## NP_001231205.1, thioredoxin-like protein 1 in Sus scrofa

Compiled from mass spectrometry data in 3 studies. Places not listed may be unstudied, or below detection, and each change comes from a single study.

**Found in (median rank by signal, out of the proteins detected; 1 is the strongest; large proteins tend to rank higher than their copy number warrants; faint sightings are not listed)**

- muscle satellite cells; rank 590 of 2700 (1 study)
- skeletal muscle (upper arm); rank 730 of 1600 (1 study)
- skeletal muscle (thigh); rank 780 of 1700 (1 study)
- skeletal muscle; rank 820 of 1800 (2 studies, 780 to 860)
- heart; rank 900 of 1700 (1 study)

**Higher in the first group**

- DMD exon 52 deletion vs wild type, younger than 1 week, in skeletal muscle of domestic pigs: 2.1x (n=4)